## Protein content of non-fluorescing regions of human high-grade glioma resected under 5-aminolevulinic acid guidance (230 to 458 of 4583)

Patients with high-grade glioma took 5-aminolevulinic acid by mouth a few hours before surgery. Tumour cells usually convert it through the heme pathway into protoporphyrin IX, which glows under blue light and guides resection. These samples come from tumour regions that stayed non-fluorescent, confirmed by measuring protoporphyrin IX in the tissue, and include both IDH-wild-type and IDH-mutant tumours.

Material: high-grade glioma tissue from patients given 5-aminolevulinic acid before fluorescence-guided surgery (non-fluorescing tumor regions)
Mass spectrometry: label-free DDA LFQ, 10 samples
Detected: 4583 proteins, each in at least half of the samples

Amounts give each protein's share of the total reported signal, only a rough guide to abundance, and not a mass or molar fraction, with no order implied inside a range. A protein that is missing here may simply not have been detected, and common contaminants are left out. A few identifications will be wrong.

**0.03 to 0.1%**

| gene | name |
| --- | --- |
| A2M | Alpha-2-macroglobulin |
| AARS1 | Alanine--tRNA ligase, cytoplasmic |
| ABAT | 4-aminobutyrate aminotransferase, mitochondrial |
| ACAT1 | Acetyl-CoA acetyltransferase, mitochondrial |
| ACTR1A | Alpha-centractin |
| ACTR3 | Actin-related protein 3 |
| ADD1 | Alpha-adducin |
| AHCYL1 | S-adenosylhomocysteine hydrolase-like protein 1 |
| AHNAK | Neuroblast differentiation-associated protein AHNAK |
| AHSA1 | Activator of 90 kDa heat shock protein ATPase homolog 1 |
| AKAP13 | A-kinase anchor protein 13 |
| AKR1A1 | Aldo-keto reductase family 1 member A1 |
| AKR1B1 | Aldo-keto reductase family 1 member B1 |
| ALDH4A1 | Delta-1-pyrroline-5-carboxylate dehydrogenase, mitochondrial |
| ALDH6A1 | Methylmalonate-semialdehyde/malonate-semialdehyde dehydrogenase [acylating], mitochondrial |
| ALDH7A1 | Alpha-aminoadipic semialdehyde dehydrogenase |
| ALDH9A1 | 4-trimethylaminobutyraldehyde dehydrogenase |
| APMAP | Adipocyte plasma membrane-associated protein |
| APOE | Apolipoprotein E |
| APOH | Beta-2-glycoprotein 1 |
| AQP1 | Aquaporin-1 |
| AQP4 | Aquaporin-4 |
| ARF1 | ADP-ribosylation factor 1 |
| ARL8B | ADP-ribosylation factor-like protein 8B |
| ATP1B2 | Sodium/potassium-transporting ATPase subunit beta-2 |
| ATP2A2 | Sarcoplasmic/endoplasmic reticulum calcium ATPase 2 |
| ATP2B2 | Plasma membrane calcium-transporting ATPase 2 |
| ATP2B4 | Plasma membrane calcium-transporting ATPase 4 |
| ATP5F1C | ATP synthase F(1) complex subunit gamma, mitochondrial |
| ATP5ME | ATP synthase F(0) complex subunit e, mitochondrial |
| ATP5MF | ATP synthase F(0) complex subunit f, mitochondrial |
| ATP5MG | ATP synthase F(0) complex subunit g, mitochondrial |
| ATP5PB | ATP synthase peripheral stalk subunit b, mitochondrial |
| ATP5PF | ATP synthase peripheral stalk subunit F6, mitochondrial |
| ATP6V1B2 | V-type proton ATPase subunit B, brain isoform |
| BLVRB | Flavin reductase (NADPH) |
| BOD1L1 | Biorientation of chromosomes in cell division protein 1-like 1 |
| C1QBP | Complement component 1 Q subcomponent-binding protein, mitochondrial |
| CAMK2D | Calcium/calmodulin-dependent protein kinase type II subunit delta |
| CAPZA2 | F-actin-capping protein subunit alpha-2 |
| CCDC168 | Leucine-rich repeat transmembrane protein CCDC168 |
| CD44 | CD44 antigen |
| CD47 | Leukocyte surface antigen CD47 |
| CD59 | CD59 glycoprotein |
| CHD9 | Chromodomain-helicase-DNA-binding protein 9 |
| CKMT1A | Creatine kinase U-type, mitochondrial |
| CLDN11 | Claudin-11 |
| CLPTM1L | Lipid scramblase CLPTM1L |
| CNDP2 | Cytosolic non-specific dipeptidase |
| CNRIP1 | CB1 cannabinoid receptor-interacting protein 1 |
| CNTN1 | Contactin-1 |
| COL15A1 | Collagen alpha-1(XV) chain |
| COL18A1 | Collagen alpha-1(XVIII) chain |
| COL4A1 | Collagen alpha-1(IV) chain |
| COL4A2 | Collagen alpha-2(IV) chain |
| COL6A1 | Collagen alpha-1(VI) chain |
| COMT | Catechol O-methyltransferase |
| CORO1A | Coronin-1A |
| COX4I1 | Cytochrome c oxidase subunit 4 isoform 1, mitochondrial |
| COX5B | Cytochrome c oxidase subunit 5B, mitochondrial |
| COX6A1 | Cytochrome c oxidase subunit 6A1, mitochondrial |
| COX6B1 | Cytochrome c oxidase subunit 6B1 |
| COX7A2 | Cytochrome c oxidase subunit 7A2, mitochondrial |
| CRMP1 | Dihydropyrimidinase-related protein 1 |
| CSE1L | Exportin-2 |
| CTSB | Cathepsin B |
| CYC1 | Cytochrome c1, heme protein, mitochondrial |
| CYCS | Cytochrome c |
| DECR1 | 2,4-dienoyl-CoA reductase [(3E)-enoyl-CoA-producing], mitochondrial |
| DEFA3/DEFA1 | Neutrophil defensin 3 |
| DEPDC1B | DEP domain-containing protein 1B |
| DLD | Dihydrolipoyl dehydrogenase, mitochondrial |
| DMD | Dystrophin |
| DSTN | Destrin |
| DYNC1H1 | Cytoplasmic dynein 1 heavy chain 1 |
| DYNLL2 | Dynein light chain 2, cytoplasmic |
| EEF1A2 | Elongation factor 1-alpha 2 |
| EEF1B2 | Elongation factor 1-beta |
| EEF1D | Elongation factor 1-delta |
| EEF2 | Elongation factor 2 |
| ELMO2 | Engulfment and cell motility protein 2 |
| EPB41L2 | Band 4.1-like protein 2 |
| ESD | S-formylglutathione hydrolase |
| EZR | Ezrin |
| FABP5 | Fatty acid-binding protein 5 |
| FAH | Fumarylacetoacetase |
| FAT3 | Protocadherin Fat 3 |
| FH | Fumarate hydratase, mitochondrial |
| FHL1 | Four and a half LIM domains protein 1 |
| FKBP1A | Peptidyl-prolyl cis-trans isomerase FKBP1A |
| FLNA | Filamin-A |
| FN1 | Fibronectin |
| GANAB | Neutral alpha-glucosidase AB |
| GATD3 | Glutamine amidotransferase-like class 1 domain-containing protein 3, mitochondrial |
| GLO1 | Lactoylglutathione lyase |
| GMFB | Glia maturation factor beta |
| GNG7 | Guanine nucleotide-binding protein G(I)/G(S)/G(O) subunit gamma-7 |
| GOT1 | Aspartate aminotransferase, cytoplasmic |
| GOT2 | Aspartate aminotransferase, mitochondrial |
| GPM6A | Neuronal membrane glycoprotein M6-a |
| GPM6B | Neuronal membrane glycoprotein M6-b |
| GSTM3 | Glutathione S-transferase Mu 3 |
| GYS1 | Glycogen [starch] synthase, muscle |
| H1-2 | Histone H1.2 |
| H2AZ2/H2AZ1 | Histone H2A.V |
| HADHB | Trifunctional enzyme subunit beta, mitochondrial |
| HDHD3 | Haloacid dehalogenase-like hydrolase domain-containing protein 3 |
| HEPACAM | Hepatic and glial cell adhesion molecule |
| HINT1 | Adenosine 5'-monophosphoramidase HINT1 |
| HK1 | Hexokinase-1 |
| HLA-A | HLA class I histocompatibility antigen, A alpha chain |
| HNRNPA1/HNRNPA1L2/HNRNPA1L3 | Heterogeneous nuclear ribonucleoprotein A1 |
| HNRNPA3 | Heterogeneous nuclear ribonucleoprotein A3 |
| HNRNPH1 | Heterogeneous nuclear ribonucleoprotein H |
| HP | Haptoglobin |
| HPX | Hemopexin |
| HSD17B10 | 3-hydroxyacyl-CoA dehydrogenase type-2 |
| HSPA9 | Stress-70 protein, mitochondrial |
| IMMT | MICOS complex subunit MIC60 |
| IPO5 | Importin-5 |
| KTN1 | Kinectin |
| LMNA | Prelamin-A/C |
| LSAMP | Limbic system-associated membrane protein |
| MACROH2A1 | Core histone macro-H2A.1 |
| MAOB | Amine oxidase [flavin-containing] B |
| MAP1A | Microtubule-associated protein 1A |
| MAPK1 | Mitogen-activated protein kinase 1 |
| MARCKSL1 | MARCKS-related protein |
| MATR3 | Matrin-3 |
| MSN | Moesin |
| MT-CO2 | Cytochrome c oxidase subunit 2 |
| MTHFD1 | C-1-tetrahydrofolate synthase, cytoplasmic |
| MTPN | Myotrophin |
| MYH10 | Myosin-10 |
| MYH14 | Myosin-14 |
| NAMPT | Nicotinamide phosphoribosyltransferase |
| NCAN | Neurocan core protein |
| NCL | Nucleolin |
| NDRG2 | Protein NDRG2 |
| NISCH | Nischarin |
| NIT2 | Omega-amidase NIT2 |
| NME2/NME2P1 | Nucleoside diphosphate kinase B |
| NPEPPS | Puromycin-sensitive aminopeptidase |
| NPM1 | Nucleophosmin |
| NPM2 | Nucleoplasmin-2 |
| NSF | Vesicle-fusing ATPase |
| OGDH | 2-oxoglutarate dehydrogenase complex component E1 |
| OXCT1 | Succinyl-CoA:3-ketoacid coenzyme A transferase 1, mitochondrial |
| P4HB | Protein disulfide-isomerase |
| PCBP1 | Poly(rC)-binding protein 1 |
| PCBP2 | Poly(rC)-binding protein 2 |
| PCMT1 | Protein-L-isoaspartate(D-aspartate) O-methyltransferase |
| PDGFRB | Platelet-derived growth factor receptor beta |
| PDIA6 | Protein disulfide-isomerase A6 |
| PFN2 | Profilin-2 |
| PGD | 6-phosphogluconate dehydrogenase, decarboxylating |
| PHB2 | Prohibitin-2 |
| PHGDH | D-3-phosphoglycerate dehydrogenase |
| PPIB | Peptidyl-prolyl cis-trans isomerase B |
| PPP1R1B | Protein phosphatase 1 regulatory subunit 1B |
| PPP2R1A | Serine/threonine-protein phosphatase 2A 65 kDa regulatory subunit A alpha isoform |
| PRKCSH | Glucosidase 2 subunit beta |
| PSAT1 | Phosphoserine aminotransferase |
| PTGES3 | Prostaglandin E synthase 3 |
| PTMA | Prothymosin alpha |
| PTPRZ1 | Receptor-type tyrosine-protein phosphatase zeta |
| PYGB | Glycogen phosphorylase, brain form |
| QDPR | Dihydropteridine reductase |
| RAB10 | Ras-related protein Rab-10 |
| RAB7A | Ras-related protein Rab-7a |
| RBMX | RNA-binding motif protein, X chromosome |
| RHOA | Transforming protein RhoA |
| RNH1 | Ribonuclease inhibitor |
| RPL23 | Large ribosomal subunit protein uL14 |
| RPS5 | Small ribosomal subunit protein uS7 |
| RPSA | Small ribosomal subunit protein uS2 |
| RTCB | RNA-splicing ligase RtcB homolog |
| RTN3 | Reticulon-3 |
| RTN4 | Reticulon-4 |
| S100A1 | Protein S100-A1 |
| S100A11 | Protein S100-A11 |
| SCRN1 | Secernin-1 |
| SEPTIN8 | Septin-8 |
| SERPINA1 | Alpha-1-antitrypsin |
| SET/SETSIP | Protein SET |
| SFPQ | Splicing factor, proline- and glutamine-rich |
| SH3BGRL | Adapter SH3BGRL |
| SH3BGRL3 | SH3 domain-binding glutamic acid-rich-like protein 3 |
| SKIC3 | Superkiller complex protein 3 |
| SLC25A11 | Mitochondrial 2-oxoglutarate/malate carrier protein |
| SLC25A5 | ADP/ATP translocase 2 |
| SLC4A1 | Band 3 anion transport protein |
| SRSF3 | Serine/arginine-rich splicing factor 3 |
| ST13/ST13P5/ST13P4 | Hsc70-interacting protein |
| STRN4 | Striatin-4 |
| TAGLN2 | Transgelin-2 |
| THY1 | Thy-1 membrane glycoprotein |
| TLN1 | Talin-1 |
| TMSB10 | Thymosin beta-10 |
| TMT1A | Thiol S-methyltransferase TMT1A |
| TNR | Tenascin-R |
| TRIM28 | Transcription intermediary factor 1-beta |
| TSPAN14 | Tetraspanin-14 |
| TXN | Thioredoxin |
| UBE2N/UBE2NL | Ubiquitin-conjugating enzyme E2 N |
| UQCRFS1/UQCRFS1P1 | Cytochrome b-c1 complex subunit Rieske, mitochondrial |
| UQCRH | Cytochrome b-c1 complex subunit 6, mitochondrial |
| USP5 | Ubiquitin carboxyl-terminal hydrolase 5 |
| VDAC3 | Non-selective voltage-gated ion channel VDAC3 |
| VSNL1 | Visinin-like protein 1 |
| VTN | Vitronectin |
| WDR1 | WD repeat-containing protein 1 |

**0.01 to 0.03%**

| gene | name |
| --- | --- |
| AK1 | Adenylate kinase isoenzyme 1 |
| COL6A3 | Collagen alpha-3(VI) chain |
| CTNNB1 | Catenin beta-1 |
| EEF1G | Elongation factor 1-gamma |
| GRHPR | Glyoxylate reductase/hydroxypyruvate reductase |
| HNRNPL | Heterogeneous nuclear ribonucleoprotein L |
| HSPA4L | Heat shock 70 kDa protein 4L |
| LAMB2 | Laminin subunit beta-2 |
| MAPT | Microtubule-associated protein tau |
| NAP1L1 | Nucleosome assembly protein 1-like 1 |
| PDHB | Pyruvate dehydrogenase E1 component subunit beta, mitochondrial |
| PPP1CB | Serine/threonine-protein phosphatase PP1-beta catalytic subunit |
| S100A10 | Protein S100-A10 |
| SLC25A4 | ADP/ATP translocase 1 |
| STMN1 | Stathmin |
| STMN2 | Stathmin-2 |
| TPM3 | Tropomyosin alpha-3 chain |